# Wdr62 WD repeat-containing protein 62, Mus musculus [Q3U3T8]

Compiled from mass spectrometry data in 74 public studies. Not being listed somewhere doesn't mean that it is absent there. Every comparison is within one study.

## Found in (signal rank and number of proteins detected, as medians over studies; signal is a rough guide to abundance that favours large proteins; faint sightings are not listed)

cortical GFP-negative cells [rank 510 of 4700 (1 study)]
round spermatids [rank 660 of 6100 (2 studies, 470 to 850)]
testis [rank 770 of 5500 (8 studies, middle half 400 to 1100)]
E0771 cells [rank 1300 of 6000 (1 study)]
ML-1 cells [rank 1500 of 7000 (1 study)]
MH22a cells [rank 1700 of 6300 (1 study)]
mammary tumor cells [rank 1300 of 2700 (1 study)]
spermatocytes [rank 2100 of 7000 (1 study)]
reticulocytes [rank 1500 of 2500 (1 study)]
N9 microglia [rank 2500 of 6300 (1 study)]
spermatogonia [rank 2700 of 7300 (1 study)]
mini-oocytes [rank 2600 of 6000 (1 study)]
embryonic stem cells [rank 2900 of 6200 (10 studies, middle half 2200 to 3400)]
NIH-3T3 cells [rank 3200 of 6200 (2 studies, 2900 to 3400)]
J774A.1 cells [rank 3200 of 5900 (1 study)]
MIN6 cells [rank 3900 of 8300 (1 study)]
MEF cells [rank 3100 of 5100 (1 study)]
posterior presomitic mesoderm [rank 3800 of 7400 (1 study)]
immortalized bone marrow-derived macrophages [rank 3500 of 6300 (1 study)]
B16-F10 cells [rank 3900 of 7400 (1 study)]
BMA3.1A7 cells [rank 3400 of 5500 (1 study)]
bone marrow-derived macrophages [rank 4100 of 7800 (3 studies, 2000 to 5700)]
RAW264.7 cells [rank 3700 of 6200 (1 study)]
NSC-34 cells [rank 3700 of 6300 (1 study)]
Th2 cells [rank 4000 of 7100 (1 study)]
pluripotent stem cells [rank 4100 of 7000 (1 study)]
embryonic fibroblasts [rank 4200 of 7300 (6 studies, 3500 to 5700)]
CD8+ T cells [rank 4100 of 6900 (5 studies, 2100 to 4400)]
MutuDC cells [rank 4100 of 6400 (1 study)]
cortical astrocytes [rank 4200 of 6500 (1 study)]
anterior presomitic mesoderm [rank 4500 of 7500 (1 study)]
somites [rank 4600 of 7500 (1 study)]
B cells [rank 4800 of 7500 (1 study)]
blood progenitor cells [rank 5200 of 8300 (1 study)]
IMG microglial cells [rank 5200 of 7700 (2 studies, 4900 to 5500)]

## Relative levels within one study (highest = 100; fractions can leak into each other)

fractions of neural stem cells: cytosol 100, whole 66, nucleus 23

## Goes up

primary B cells from mouse lymph nodes; activated vs naive: quantified only in Activated control (n=3)
B cells purified from lymph nodes of adult C57BL/6 mice; anti-CD40 + IL-4 (40 h) vs naive: quantified only in CD40 + IL-4 (n=3)
B cells purified from lymph nodes of adult C57BL/6 mice; anti-IgM (40 h) vs naive: quantified only in IgM (n=3)
B cells purified from lymph nodes of adult C57BL/6 mice; anti-IgM + anti-CD40 (40 h) vs naive: quantified only in IgM + CD40 (n=3)
B cells purified from lymph nodes of adult C57BL/6 mice; anti-IgM + anti-CD40 + IL-4 (40 h) vs naive: quantified only in IgM + CD40 + IL-4 (n=3)
B cells purified from lymph nodes of adult C57BL/6 mice; anti-IgM + IL-4 (40 h) vs naive: quantified only in IgM + IL-4 (n=3)
cytoplasmic fraction of bone marrow cells from INR leukemic mice co-cultured with bone marrow endothelial cells; Compound 27 Elovl1 inhibitor (5 days) vs vehicle: 1.7× (n=3)
CD8+ T cells from wild-type mice; CD3/CD28 stimulation for 48 h vs not stimulated, Foxk1 knockout: quantified only in KO 48 h (n=4)
decellularized extracellular matrix of colon from mice; DSS colitis day 10 vs healthy: quantified only in DSS day 10 (n=5)
EpCAM+ colonic epithelial cells sorted from distal colon of C57BL/6 mice; wild-type C. rodentium-attached cells (6 dpi) vs uninfected: 2.8× (n=3)
EpCAM+ colonic epithelial cells sorted from distal colon of C57BL/6 mice; CRM12 C. rodentium-attached cells (6 dpi) vs uninfected: 2.2× (n=3)
46C mouse embryonic stem cells; 2i + LIF medium vs serum + LIF medium: 1.6× (n=2)
liver of mice; CDAHFD vs regular chow: 1.6× (n=6)
oocyte-like cells (mini-oocytes) induced in culture from mouse embryonic stem cells vs fully grown oocytes collected from ovaries of mice; 4F mini-oocytes (day 21) vs in vivo fully grown oocytes: 3.3× (n=3)
oocyte-like cells (mini-oocytes) induced in culture from mouse embryonic stem cells vs fully grown oocytes collected from ovaries of mice; 8F mini-oocytes (day 21) vs in vivo fully grown oocytes: 2.4× (n=3)
RAW264.7-Dox-Cas9 mouse macrophage cells with Cas9 induced by doxycycline; Psmb7 knockout vs ROSA control knockout, both stimulated with LPS: 2.1× (n=3)
sorted blood reticulocytes of mice; Ube2h conditional knockout (Vav1-Cre) vs wild type: 1.4× (n=3)
sorted blood reticulocytes of mice; Maea conditional knockout (Vav1-Cre) vs wild type: 1.5× (n=2)

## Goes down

splenic B cells from Cd23-cre mice activated for 24 h on CD40L-expressing feeder cells with IL-4; Eif4a1 knockout vs wild type: 8.1× (n=3)
primary B cells from mouse lymph nodes, activated in culture; rapamycin vs no rapamycin, both with anti-IgM + anti-CD40 + IL-4: 2.9× (n=3)
primary B cells from mouse lymph nodes; MYCi361 vs untreated, both activated: 2.9× (n=3)
splenic CD23+ B cells from mice, purified and stimulated in vitro; TLR9 ligand added vs none, in wild-type B cells stimulated with anti-IgM and anti-CD40: 1.3× (n=4)
splenic CD23+ B cells from mice, purified and stimulated in vitro; TLR9 ligand added vs none, in Rock1 knockout B cells stimulated with anti-IgM and anti-CD40: 1.3× (n=4)
mouse embryonic fibroblasts and early iPSC colonies during reprogramming with Yamanaka factors; CYLD-deficient vs wild-type, day 3 of reprogramming: quantified only in WT day 3 (n=3)
mouse embryonic stem cells (E14TG2a) differentiated towards epiblast-like cells; 48 h of epiblast-like cell induction vs untreated: 2× (n=4)
mouse embryonic stem cells (E14TG2a) differentiated towards epiblast-like cells; 72 h of epiblast-like cell induction vs untreated: 2.3× (n=4)
mouse E14Tg2a embryonic stem cells; serum/LIF steady state vs 2iL ground state: 1.6× (n=3)
mouse E14Tg2a embryonic stem cells; epiblast-like stem cells (72 h) vs 2iL ground state: 1.9× (n=3)
mouse E14Tg2a embryonic stem cells; 2iL to serum/LIF for 1 day vs 2iL: 1.6× (n=3)
mouse E14Tg2a embryonic stem cells; 2iL to serum/LIF for 3 days vs 2iL: 1.7× (n=3); this study has 2 more such comparisons
MutuDC dendritic cell line from mouse; CpG vs mock: 2.4× (n=3)
oocytes isolated from mouse ovaries; postnatal day 15 vs day 10: 3.5× (n=6)
testis of 11-month-old male mice; human aromatase overexpression (AROM+) vs wild type: 2.5× (n=3)
testes of adult mice; Mov10l1 conditional knockout vs littermate control: 2.3× (n=5)
testis of six-week-old male C57 mice; NHWD870 (4 mg/kg, 3 weeks) vs untreated: 1.3× (n=3)

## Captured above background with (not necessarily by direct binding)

anti-FLAG pull-downs from Eif4a2-knockout mouse embryonic stem cells; FLAG-Eif4a2 PTC pull-down vs empty FLAG vector: quantified only in Eif4a2 PTC (n=3)

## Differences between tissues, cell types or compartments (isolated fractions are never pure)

mouse neural stem cells; nucleus vs cytosol: 4.2× lower (n=4)

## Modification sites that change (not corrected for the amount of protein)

S1143 phosphorylation (Q3U3T8): mouse embryonic stem cells (E14TG2a) differentiated towards epiblast-like cells; 5 min of epiblast-like cell induction vs untreated: 3.2× higher (n=4)
S1234 phosphorylation (Q3U3T8): 3T3-L1 adipocytes differentiated in culture from fibroblasts; BCNU and auranofin (2 h) vs untreated, both stimulated with insulin: 2.5× higher (n=4)
S1234 phosphorylation (Q3U3T8): mouse 3T3-L1 adipocytes differentiated in culture; insulin (100 nM, 10 min) vs no insulin, in control cells: quantified only in control insulin (n=6)
S1234 phosphorylation (Q3U3T8): mouse 3T3-L1 adipocytes differentiated in culture; insulin (100 nM, 10 min) vs no insulin, in dexamethasone-treated cells: 1.7× higher (n=4)
S1234 phosphorylation (Q3U3T8): mouse 3T3-L1 adipocytes differentiated in culture; insulin (100 nM, 10 min) vs no insulin, in MPQ-treated cells: quantified only in MPQ insulin (n=4)
S1234 phosphorylation (Q3U3T8): mouse Ba/F3 pro-B cells expressing JAK2; ruxolitinib and EPO vs EPO alone, wild-type JAK2: 5.8× lower (n=4)
S1255 phosphorylation (Q3U3T8): ULK1/ULK2 double knockout mouse embryonic fibroblasts; HBSS starvation (1 h) vs fed DMEM, in ULK1-re-expressing cells: 1.6× higher (n=5)
S32 phosphorylation (Q3U3T8): ULK1/ULK2 double knockout mouse embryonic fibroblasts; HBSS starvation (1 h) vs fed DMEM, in ULK1-re-expressing cells: 1.7× higher (n=5)
S32 phosphorylation (Q3U3T8): mouse embryonic stem cells (E14TG2a) differentiated towards epiblast-like cells; 72 h of epiblast-like cell induction vs untreated: 2.2× lower (n=4)
S33 phosphorylation (Q3U3T8): ULK1/ULK2 double knockout mouse embryonic fibroblasts; HBSS starvation (1 h) vs fed DMEM, in ULK1-re-expressing cells: 1.8× higher (n=5)
S33 phosphorylation (Q3U3T8): mouse NMuMG mammary epithelial cells stably expressing the indicated construct; Fgfr2 lacking exon 18 overexpression vs GFP: 2× lower (n=4)
S33 phosphorylation (Q3U3T8): mouse NMuMG mammary epithelial cells stably expressing the indicated construct; Fgfr2 lacking exon 18 vs full-length Fgfr2: 1.7× lower (n=4)
S33 phosphorylation (Q3U3T8): mouse NMuMG mammary epithelial cells stably expressing the indicated construct; Fgfr2 lacking exon 18 fused to Bicc1 vs full-length Fgfr2 fused to Bicc1: 1.5× lower (n=3)
S966 phosphorylation (Q3U3T8): mouse NMuMG mammary epithelial cells stably expressing the indicated construct; Fgfr2 lacking exon 18 overexpression vs GFP: 2.1× lower (n=4)
T1197 phosphorylation (Q3U3T8): mouse Ba/F3 pro-B cells expressing JAK2; ruxolitinib and EPO vs EPO alone, wild-type JAK2: 2.1× lower (n=4)
T1364 phosphorylation (Q3U3T8): mouse NMuMG mammary epithelial cells stably expressing the indicated construct; full-length Fgfr2 overexpression vs GFP: 1.7× lower (n=4)
T1364 phosphorylation (Q3U3T8): mouse NMuMG mammary epithelial cells stably expressing the indicated construct; Fgfr2 lacking exon 18 overexpression vs GFP: 1.9× lower (n=4)